PF3D7_0215500 (CID domain-containing protein) in Plasmodium falciparum

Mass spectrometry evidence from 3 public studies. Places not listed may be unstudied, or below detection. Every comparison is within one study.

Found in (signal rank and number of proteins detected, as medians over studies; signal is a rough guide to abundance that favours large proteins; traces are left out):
- gametocytes: rank 2200 of 4300 (1 study)
- cultured cells: rank 2300 of 3800 (2 studies, 2000 to 2600)
- asexual blood stage (Plasmodium falciparum with Homo sapiens): rank 3900 of 5900 (1 study)